== 3-Hydroxycinnamic acid sulfate ==

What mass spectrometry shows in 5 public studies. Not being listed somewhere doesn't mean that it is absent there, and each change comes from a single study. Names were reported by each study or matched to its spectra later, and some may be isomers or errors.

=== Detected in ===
urine (Homo sapiens) [3 studies]
blood plasma (Mus musculus) [1 study]
blood plasma (Mus musculus with Plasmodium chabaudi) [1 study]
blood plasma (Rattus norvegicus) [1 study]